## Equus caballus LOC100055927, Acyl-CoA thioester hydrolase/bile acid-CoA amino acid N-acetyltransferase domain-containing protein

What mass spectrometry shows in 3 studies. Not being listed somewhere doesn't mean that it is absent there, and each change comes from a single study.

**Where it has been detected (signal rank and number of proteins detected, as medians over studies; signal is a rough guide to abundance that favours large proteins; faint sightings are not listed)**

  left ventricle [#200 of 2700 (1 study)]
  right atrium [#260 of 3000 (1 study)]
  left atrium [#330 of 2800 (2 studies, 220 to 430)]
  superficial digital flexor tendon [#680 of 4600 (1 study)]
  common digital extensor tendon [#650 of 3800 (1 study)]
  deep digital flexor tendon [#750 of 3900 (1 study)]